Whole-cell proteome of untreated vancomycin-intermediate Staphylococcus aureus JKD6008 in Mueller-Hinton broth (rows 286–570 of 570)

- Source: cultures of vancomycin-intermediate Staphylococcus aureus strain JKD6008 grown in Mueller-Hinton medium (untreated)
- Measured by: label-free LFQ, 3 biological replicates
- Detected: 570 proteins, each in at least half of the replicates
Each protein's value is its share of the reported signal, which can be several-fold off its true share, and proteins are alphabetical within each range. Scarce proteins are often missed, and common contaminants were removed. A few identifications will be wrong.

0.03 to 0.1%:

| Symbol | Accession | Description |
| --- | --- | --- |
| aacA-aphD | Q5HMP3 | Bifunctional AAC/APH |
| accD | Q99TG2 | Acetyl-coenzyme A carboxylase carboxyl transferase subunit beta |
| apt | Q6GG69 | Adenine phosphoribosyltransferase |
| arcC2 | Q7X2S2 | Carbamate kinase 2 |
| aroB | Q6GGU4 | 3-dehydroquinate synthase |
| azo1 | Q99W49 | FMN-dependent NADPH-azoreductase |
| blaZ | P00807 | Beta-lactamase |
| cdr | Q99VC0 | Coenzyme A disulfide reductase |
| clpB | Q99VB5 | Chaperone protein ClpB |
| cmk | Q6G986 | Cytidylate kinase |
| csd | Q8NXH0 | Probable cysteine desulfurase |
| cysS | Q8NXY7 | Cysteine--tRNA ligase |
| dapE | Q931I4 | Probable succinyl-diaminopimelate desuccinylase |
| dat | Q5HF24 | D-alanine aminotransferase |
| deoB | Q6GKG6 | Phosphopentomutase |
| dnaA | Q6GKU4 | Chromosomal replication initiator protein DnaA |
| femX | Q8NVA9 | Lipid II:glycine glycyltransferase |
| fmt | Q8NX18 | Methionyl-tRNA formyltransferase |
| ftnA | Q99SZ3 | Bacterial non-heme ferritin |
| glcT | Q99UC2 | Protein GlcT |
| gpmA | Q6GE17 | 2,3-bisphosphoglycerate-dependent phosphoglycerate mutase |
| gyrA | Q6GKT9 | DNA gyrase subunit A |
| hemC | Q8NW74 | Porphobilinogen deaminase |
| hisS | Q6GG72 | Histidine--tRNA ligase |
| hprK | Q6GIN1 | HPr kinase/phosphorylase |
| hpt | Q6GJG1 | Hypoxanthine-guanine phosphoribosyltransferase |
| hslO | Q8NXZ3 | 33 kDa chaperonin |
| hslU | Q2YXL4 | ATP-dependent protease ATPase subunit HslU |
| mfd | Q8NXZ6 | Transcription-repair-coupling factor |
| miaB | Q99UI1 | tRNA-2-methylthio-N(6)-dimethylallyladenosine synthase |
| mnmA | Q99TM8 | tRNA-specific 2-thiouridylase MnmA |
| mtlD | Q9RL68 | Mannitol-1-phosphate 5-dehydrogenase |
| mtlF | Q6GER9 | Mannitol-specific phosphotransferase enzyme IIA component |
| murG | Q2FH20 | UDP-N-acetylglucosamine--N-acetylmuramyl-(pentapeptide) pyrophosphoryl-undecaprenol N-acetylglucosamine transferase |
| murT | A0A0H3JUU7 | Lipid II isoglutaminyl synthase (glutamine-hydrolyzing) subunit MurT |
| MW1294 | Q8NWS1 | TelA-like protein MW1294 |
| nadE | Q6G820 | NH(3)-dependent NAD(+) synthetase |
| nadK | Q6GI79 | NAD kinase |
| nagD | Q99VE8 | Acid sugar phosphatase |
| obg | Q99TK9 | GTPase Obg |
| pdxK | Q5HI96 | Putative pyridoxine kinase |
| pepT | Q8NXM6 | Peptidase T |
| pheT | Q5HGU5 | Phenylalanine--tRNA ligase beta subunit |
| plsX | Q5HGK4 | Phosphate acyltransferase |
| prfA | Q6GEV7 | Peptide chain release factor 1 |
| proC | Q99TZ0 | Pyrroline-5-carboxylate reductase |
| ptpA | Q2YU46 | Low molecular weight protein-tyrosine-phosphatase PtpA |
| purA | Q6GKS8 | Adenylosuccinate synthetase |
| purC | Q6GAE7 | Phosphoribosylaminoimidazole-succinocarboxamide synthase |
| purH | Q8NX88 | Bifunctional purine biosynthesis protein PurH |
| pycA | A0A0H3JRU9 | Pyruvate carboxylase |
| pyrB | Q6GHN5 | Aspartate carbamoyltransferase catalytic subunit |
| pyrF | Q6GHN1 | Orotidine 5'-phosphate decarboxylase |
| pyrR | Q6GHN7 | Bifunctional protein PyrR |
| qoxA | Q99V36 | Probable quinol oxidase subunit 2 |
| queC | Q99VR1 | 7-cyano-7-deazaguanine synthase |
| recA | Q6GHF0 | Protein RecA |
| ribH | Q6G8G2 | 6,7-dimethyl-8-ribityllumazine synthase |
| rimM | Q6GHJ6 | Ribosome maturation factor RimM |
| rot | Q9RFJ6 | HTH-type transcriptional regulator rot |
| rpoE | Q6GEU7 | Probable DNA-directed RNA polymerase subunit delta |
| rpoY | Q99V08 | DNA-directed RNA polymerase subunit epsilon |
| rsbV | Q6GF07 | Anti-sigma-B factor antagonist |
| rsmA | Q932G1 | Ribosomal RNA small subunit methyltransferase A |
| rsmG | Q6GD94 | Ribosomal RNA small subunit methyltransferase G |
| SA1019 | Q99UT4 | Uncharacterized N-acetyltransferase SA1019 |
| SACOL2161 | Q5HE34 | Probable uridylyltransferase SACOL2161 |
| SACOL2365 | Q5HDI7 | Uncharacterized lipoprotein SACOL2365 |
| SAR0193 | Q6GKB4 | PTS system MurNAc-GlcNAc-specific EIIBC component |
| SAR1636 | Q6GGE0 | GTP cyclohydrolase 1 type 2 homolog |
| SAR1696 | Q6GG86 | UPF0297 protein SAR1696 |
| SAR2635 | Q6GDP3 | Putative acetyltransferase SAR2635 |
| SAR2661 | Q6GDM0 | Uncharacterized hydrolase SAR2661 |
| SAR2769 | Q6GDB7 | UPF0312 protein SAR2769 |
| SAV1615 | Q99TN4 | UPF0473 protein SAV1615 |
| SAV1625 | Q99TM4 | UPF0337 protein SAV1625 |
| sbcD | Q6GH61 | Nuclease SbcCD subunit D |
| secA1 | Q99VM2 | Protein translocase subunit SecA 1 |
| spoVG | Q99WA5 | Putative septation protein SpoVG |
| tdk | Q8NVG5 | Thymidine kinase |
| thyA | P0A0M5 | Thymidylate synthase |
| tmk | Q8NY05 | Thymidylate kinase |
| tpx | Q8NW51 | Thiol peroxidase |
| traP | Q7A4W3 | Signal transduction protein TRAP |
| trmFO | Q6G9W2 | Methylenetetrahydrofolate--tRNA-(uracil-5-)-methyltransferase TrmFO |
| yidC | Q6GEY5 | Membrane protein insertase YidC |

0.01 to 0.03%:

| Gene | Accession | Protein |
| --- | --- | --- |
| accA | Q8NW60 | Acetyl-coenzyme A carboxylase carboxyl transferase subunit alpha |
| addA | Q8NXE9 | ATP-dependent helicase/nuclease subunit A |
| agrA | Q931H9 | Accessory gene regulator A |
| alr1 | Q6GF03 | Alanine racemase 1 |
| ant | P0A0D2 | Spectinomycin 9-adenylyltransferase |
| arcB | Q8NUK8 | Ornithine carbamoyltransferase, catabolic |
| aroA | Q8NWN5 | 3-phosphoshikimate 1-carboxyvinyltransferase |
| aroC | Q5HFV7 | Chorismate synthase |
| atpG | Q99SF4 | ATP synthase gamma chain |
| betA | Q8NUM0 | Oxygen-dependent choline dehydrogenase |
| bsaA | Q6GHD0 | Glutathione peroxidase homolog BsaA |
| bshC | Q8NX38 | Putative cysteine ligase BshC |
| cgoX | Q2FXA5 | Coproporphyrinogen III oxidase |
| cls1 | Q6GH88 | Cardiolipin synthase 1 |
| cntA | Q2FVE7 | Metal-staphylopine-binding protein CntA |
| coaD | Q6GHW1 | Phosphopantetheine adenylyltransferase |
| coaE | Q6GG18 | Dephospho-CoA kinase |
| cobB | Q53700 | NAD-dependent protein deacetylase |
| codY | Q6GHI0 | Global transcriptional regulator CodY |
| copZ | Q99R79 | Copper chaperone CopZ |
| cshA | Q5HME0 | DEAD-box ATP-dependent RNA helicase CshA |
| cshB | Q2FY15 | DEAD-box ATP-dependent RNA helicase CshB |
| cvfB | Q99U93 | Conserved virulence factor B |
| def | Q8NX78 | Peptide deformylase |
| dinG | Q99U34 | 3'-5' exonuclease DinG |
| dus | Q8NYV4 | Probable tRNA-dihydrouridine synthase |
| era | Q6GGD3 | GTPase Era |
| fnbA | Q5HD51 | Fibronectin-binding protein A |
| folA | Q8NWQ9 | Dihydrofolate reductase |
| ftsK | P64165 | DNA translocase FtsK |
| gatD | A0A0H3JN63 | Lipid II isoglutaminyl synthase (glutamine-hydrolyzing) subunit GatD |
| glcB | Q99R97 | PTS system glucoside-specific EIICBA component |
| groES | Q6GF42 | Co-chaperonin GroES |
| gtaB | Q99RD4 | UTP--glucose-1-phosphate uridylyltransferase |
| guaC | Q6GH69 | GMP reductase |
| hemB | Q6GG37 | Delta-aminolevulinic acid dehydratase |
| hemE | Q6G8A2 | Uroporphyrinogen decarboxylase |
| hemL2 | Q8NVU6 | Glutamate-1-semialdehyde 2,1-aminomutase 2 |
| hsdR | Q99X26 | Type I restriction enzyme SauMu50ORF195P endonuclease subunit |
| hutG | Q5HDM3 | Formimidoylglutamase |
| hutI | Q8NV65 | Imidazolonepropionase |
| hutU | Q931G1 | Urocanate hydratase |
| isaA | Q6GDN1 | Probable transglycosylase IsaA |
| isaB | Q6GDG4 | Immunodominant staphylococcal antigen B |
| katA | Q99UE2 | Catalase |
| kdpE | Q2FWH6 | Transcriptional regulatory protein KdpE |
| lip1 | Q6GDD3 | Lipase 1 |
| lipM | Q2FY37 | Octanoyltransferase LipM |
| ltaS | Q99VQ4 | Lipoteichoic acid synthase |
| lysA | Q5HG20 | Diaminopimelate decarboxylase |
| mcsA | Q2G0P7 | Protein-arginine kinase activator protein |
| menD | Q99V50 | 2-succinyl-5-enolpyruvyl-6-hydroxy-3-cyclohexene-1-carboxylate synthase |
| menG | Q6G992 | Demethylmenaquinone methyltransferase |
| mnmE | Q931E1 | tRNA modification GTPase MnmE |
| moeA | Q8NVA1 | Molybdopterin molybdenumtransferase |
| mprF | Q9AIV3 | Phosphatidylglycerol lysyltransferase |
| msrA1 | Q6GH44 | Peptide methionine sulfoxide reductase MsrA 1 |
| msrA2 | Q6G9D7 | Peptide methionine sulfoxide reductase MsrA 2 |
| msrR | Q99Q02 | Regulatory protein MsrR |
| murB | Q6GB92 | UDP-N-acetylenolpyruvoylglucosamine reductase |
| murE | Q2FZP6 | UDP-N-acetylmuramoyl-L-alanyl-D-glutamate--L-lysine ligase |
| murI | Q6GA64 | Glutamate racemase |
| mutL | Q93T05 | DNA mismatch repair protein MutL |
| MW1310 | Q8NWR2 | Probable CtpA-like serine protease |
| nagB | Q6GBR8 | Glucosamine-6-phosphate deaminase |
| NWMN_0494 | Q9AGT0 | Putative TrmH family tRNA/rRNA methyltransferase |
| panC | Q8NUN2 | Pantothenate synthetase |
| parC | Q6GH50 | DNA topoisomerase 4 subunit A |
| pcrA | Q8NVT1 | ATP-dependent DNA helicase PcrA |
| pdxT | Q99W83 | Pyridoxal 5'-phosphate synthase subunit PdxT |
| perR | Q9RQL3 | Peroxide-responsive repressor PerR |
| pflA | Q99WZ6 | Pyruvate formate-lyase-activating enzyme |
| pgcA | Q5HD61 | Phosphoglucomutase |
| pgi | Q8NXF1 | Glucose-6-phosphate isomerase |
| pheS | Q6GHU7 | Phenylalanine--tRNA ligase alpha subunit |
| potA | Q99V03 | Spermidine/putrescine import ATP-binding protein PotA |
| prfB | Q99VM1 | Peptide chain release factor 2 |
| prfC | Q8NXC0 | Peptide chain release factor 3 |
| prkC | A6QGC0 | Serine/threonine-protein kinase PrkC |
| purL | Q8NX92 | Phosphoribosylformylglycinamidine synthase subunit PurL |
| purQ | Q8NX93 | Phosphoribosylformylglycinamidine synthase subunit PurQ |
| pxpA | Q8NW95 | 5-oxoprolinase subunit A |
| pyrE | Q6GHN0 | Orotate phosphoribosyltransferase |
| qacR | P0A0N4 | HTH-type transcriptional regulator QacR |
| rbsK | A0A0H2WZY4 | Ribokinase |
| relA | Q99TL8 | GTP pyrophosphokinase |
| rlmN | Q99UQ0 | Probable dual-specificity RNA methyltransferase RlmN |
| rnc | Q931T1 | Ribonuclease 3 |
| rny | Q6GHE9 | Ribonuclease Y |
| rnz | Q8NWE6 | Ribonuclease Z |
| rpsR | Q6GJV1 | Small ribosomal subunit protein bS18 |
| ruvA | Q6GG62 | Holliday junction branch migration complex subunit RuvA |
| ruvB | Q6GG63 | Holliday junction branch migration complex subunit RuvB |
| SA2162 | Q7A3W1 | Ferredoxin--NADP reductase |
| SACOL1028 | Q5HH63 | Serine protease HtrA-like |
| SACOL1620 | Q5HFJ7 | Putative pyruvate, phosphate dikinase regulatory protein |
| SACOL1756 | Q5HF67 | Uncharacterized peptidase SACOL1756 |
| SACOL2177 | Q5HE19 | Zinc-type alcohol dehydrogenase-like protein SACOL2177 |
| saeR | Q99VR7 | Response regulator SaeR |
| saeS | Q99VR8 | Histidine protein kinase SaeS |
| SAR1027 | Q6GI30 | Putative acetyltransferase SAR1027 |
| SAR1238 | Q6GHH3 | Putative zinc metalloprotease SAR1238 |
| sarS | Q6GKJ3 | HTH-type transcriptional regulator SarS |
| SAUSA300_0419 | Q2FJJ6 | Uncharacterized lipoprotein SAUSA300_0419 |
| SAUSA300_0957 | Q2FI23 | Uncharacterized protein SAUSA300_0957 |
| SAV0726 | Q99VP7 | Putative lipid kinase SAV0726 |
| SAV0769 | Q99VK8 | Epimerase family protein SAV0769 |
| SAV1005 | Q99V86 | UPF0738 protein SAV1005 |
| SAV1352 | Q99UC6 | Uncharacterized protein SAV1352 |
| SAV1743 | Q99TC1 | UPF0354 protein SAV1743 |
| SAV1880 | Q99T01 | UPF0435 protein SAV1880 |
| sbcC | Q8NWV1 | Nuclease SbcCD subunit C |
| sbi | Q931F4 | Immunoglobulin-binding protein Sbi |
| sdrE | Q2FJ77 | Serine-aspartate repeat-containing protein E |
| sepF | Q9ZHA2 | Cell division protein SepF |
| spx | Q6GI88 | Global transcriptional regulator Spx |
| tagX | Q99VX6 | Putative glycosyltransferase TagX |
| tarD | Q2G2X2 | Glycerol-3-phosphate cytidylyltransferase |
| tarL | Q2G1B8 | Teichoic acid ribitol-phosphate polymerase TarL |
| tgt | Q6GG65 | Queuine tRNA-ribosyltransferase |
| topA | Q5HGI2 | DNA topoisomerase 1 |
| trmB | Q8NW26 | tRNA (guanine-N(7)-)-methyltransferase |
| trmD | Q8NX06 | tRNA (guanine-N(1)-)-methyltransferase |
| trpS | Q6GI89 | Tryptophan--tRNA ligase |
| truB | Q8NWZ0 | tRNA pseudouridine synthase B |
| udk | Q6GG92 | Uridine kinase |
| ung | Q6GJ88 | Uracil-DNA glycosylase |
| ureG | Q99RX9 | Urease accessory protein UreG |
| uvrA | Q8NXL9 | UvrABC system protein A |
| uvrB | Q6GIN3 | UvrABC system protein B |
| vraR | Q7A4R9 | Response regulator protein VraR |
| yabA | Q8NY02 | Replication initiation control protein YabA |

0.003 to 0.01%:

| Gene name | Accession | Protein name |
| --- | --- | --- |
| addB | Q5HHB8 | ATP-dependent helicase/deoxyribonuclease subunit B |
| ald1 | Q8NWQ3 | Alanine dehydrogenase 1 |
| aldH1 | Q2FWX9 | 4,4'-diaponeurosporen-aldehyde dehydrogenase |
| argG | Q8NXF2 | Argininosuccinate synthase |
| argR | Q6GGH8 | Arginine repressor |
| aroE | Q8NWA1 | Shikimate dehydrogenase (NADP(+)) |
| azoR | Q6GKA4 | FMN-dependent NADH:quinone oxidoreductase |
| cadA | P37386 | Probable cadmium-transporting ATPase |
| cca | Q99U32 | CCA-adding enzyme |
| clfA | Q5HHM8 | Clumping factor A |
| crtN | Q6GDN7 | 4,4'-diapophytoene desaturase (4,4'-diaponeurosporene-forming) |
| cvfC | Q99U59 | Conserved virulence factor C |
| cysE | Q5HIE6 | Serine acetyltransferase |
| dagK | Q99SY8 | Diacylglycerol kinase |
| divIB | Q2FZ91 | Cell division protein DivIB |
| engB | Q6G8Q2 | Probable GTP-binding protein EngB |
| fni | Q8NV55 | Isopentenyl-diphosphate delta-isomerase |
| fur | Q6GGE5 | Ferric uptake regulation protein |
| lytH | Q7A588 | Probable cell wall amidase LytH |
| mcsB | Q8NXY9 | Protein-arginine kinase |
| mgt | Q99T05 | Monofunctional glycosyltransferase |
| moaA | Q931G4 | GTP 3',8-cyclase |
| mtnN | Q99TQ0 | 5'-methylthioadenosine/S-adenosylhomocysteine nucleosidase |
| mutS | Q931S8 | DNA mismatch repair protein MutS |
| mutS2 | Q8NX56 | Endonuclease MutS2 |
| MW0711 | Q8NXM4 | DegV domain-containing protein MW0711 |
| nikA | Q2G2P5 | Nickel-binding protein NikA |
| parE | Q6G9K5 | DNA topoisomerase 4 subunit B |
| pcp | Q6GDB4 | Pyrrolidone-carboxylate peptidase |
| polC | P0C1P9 | DNA polymerase III PolC-type |
| prmA | Q8NWB0 | Ribosomal protein L11 methyltransferase |
| prmC | Q2FWE1 | Release factor glutamine methyltransferase |
| pth | Q6YP15 | Peptidyl-tRNA hydrolase |
| purD | Q8NX87 | Phosphoribosylamine--glycine ligase |
| queA | Q6GG64 | S-adenosylmethionine:tRNA ribosyltransferase-isomerase |
| queF | Q99VP5 | NADPH-dependent 7-cyano-7-deazaguanine reductase |
| rex | Q6GF26 | Redox-sensing transcriptional repressor Rex |
| ribBA | Q8NW14 | Riboflavin biosynthesis protein RibBA |
| rnhC | Q6GHU5 | Ribonuclease HIII |
| rpmG1 | Q9AGS7 | Large ribosomal subunit protein bL33A |
| SAOUHSC_00997 | P52078 | Uncharacterized protein SAOUHSC_00997 |
| SAOUHSC_02979 | Q2G222 | N-acetylmuramoyl-L-alanine amidase domain-containing protein SAOUHSC_02979 |
| SAR0820 | Q6GIM6 | Nucleotide-binding protein SAR0820 |
| SAS1085 | Q6GA63 | dITP/XTP pyrophosphatase |
| SAV1187 | Q99US8 | Purine nucleoside phosphorylase SAV1187 |
| SAV1409 | Q99U78 | Uncharacterized protein SAV1409 |
| spxH | Q99V89 | ClpXP adapter protein SpxH |
| srrB | Q9L523 | Sensor protein SrrB |
| srtA | Q2FV99 | Sortase A |
| tagH | Q9LC44 | Teichoic acids export ATP-binding protein TagH |
| tcaR | Q9F4G3 | HTH-type transcriptional regulator TcaR |
| tdcB | Q8NWQ4 | L-threonine dehydratase catabolic TdcB |
| tmcAL | Q99UX8 | tRNA(Met) cytidine acetate ligase |
| truA | Q6GEL6 | tRNA pseudouridine synthase A |
| tsaD | Q99SK3 | tRNA N6-adenosine threonylcarbamoyltransferase |
| ureC | Q6GEE4 | Urease subunit alpha |
| walK | Q7A8E0 | Sensor protein kinase WalK |
| xerD | Q6GGK1 | Tyrosine recombinase XerD |
| xseB | Q6G943 | Exodeoxyribonuclease 7 small subunit |

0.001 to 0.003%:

| Id | Accession | Description |
| --- | --- | --- |
| dapH | Q9EZ10 | 2,3,4,5-tetrahydropyridine-2,6-dicarboxylate N-acetyltransferase |
| dnaE | Q9F1K0 | DNA polymerase III subunit alpha |
| lip2 | Q6GJZ6 | Lipase 2 |
| P55177 | P55177 | Hydrolase in agr operon |
| rpiA | Q6G6Y5 | Ribose-5-phosphate isomerase A |
| SAV1897 | Q99SY9 | Uncharacterized RNA methyltransferase SAV1897 |
| trhO | Q6GDB5 | tRNA uridine(34) hydroxylase |
| uppP | Q5HHY5 | Undecaprenyl-diphosphatase |